# Sus scrofa DAO – D-amino-acid oxidase

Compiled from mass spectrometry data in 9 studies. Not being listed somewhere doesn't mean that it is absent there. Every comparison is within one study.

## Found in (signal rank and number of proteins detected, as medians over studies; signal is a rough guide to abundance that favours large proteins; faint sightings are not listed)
kidney; #96 of 3300 (1 study)
glomerulus; #160 of 1400 (1 study)
liver; #210 of 1500 (1 study)
jejunum; #400 of 1300 (1 study)
jejunum; #880 of 3500 (1 study)
liver; #960 of 3700 (2 studies, 500 to 1400)
duodenum; #1500 of 3500 (1 study)
stomach pylorus; #1600 of 3000 (1 study)
ileum; #1700 of 3300 (1 study)
pancreas; #4200 of 6000 (1 study)

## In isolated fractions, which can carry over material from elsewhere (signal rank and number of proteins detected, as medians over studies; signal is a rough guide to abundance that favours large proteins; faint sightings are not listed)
kidney, cytosol; #96 of 1600 (1 study)

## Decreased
PEDV infection vs uninfected control, in jejunum of 7-day-old piglets: 16x (n=7)

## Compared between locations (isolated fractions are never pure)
jejunum vs proximal colon, in gastrointestinal mucus of adult pig: 1.4x higher (n=3)